CELE_Y49F6B.2, Fcf2 pre-rRNA processing C-terminal domain-containing protein, Caenorhabditis elegans

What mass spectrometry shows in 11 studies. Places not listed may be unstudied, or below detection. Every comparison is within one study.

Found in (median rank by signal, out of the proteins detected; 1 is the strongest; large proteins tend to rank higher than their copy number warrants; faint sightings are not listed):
- gonad: rank 1000 of 2500 (1 study)
- whole organism: rank 2200 of 5100 (3 studies, 2100 to 2300)
- whole body: rank 2300 of 5100 (4 studies, 2300 to 3300)
- whole animal: rank 2600 of 5500 (2 studies, 2500 to 2700)

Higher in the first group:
- ncl-1 RNAi vs control RNAi at adult day 6, in whole adult Caenorhabditis elegans worms fed E. coli HT115: 2× (n=5)
- ncl-1 RNAi vs control RNAi at adult day 12, in whole adult Caenorhabditis elegans worms fed E. coli HT115: 2.6× (n=5)

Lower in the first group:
- day 6 vs day 0, wild type, in insoluble protein aggregates from Caenorhabditis elegans: quantified only in wt D0 (n=3)
- day 5 vs day 1 of adulthood, wild type, in whole adult C. elegans worms: 4.8× (n=4)
- adult day 12 vs adult day 2, both control RNAi, in whole adult Caenorhabditis elegans worms fed E. coli HT115: 2.7× (n=5)

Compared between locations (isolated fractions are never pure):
- gonad vs intestine, tissue pooled from five worms, in Caenorhabditis elegans: 7.2× higher (n=4)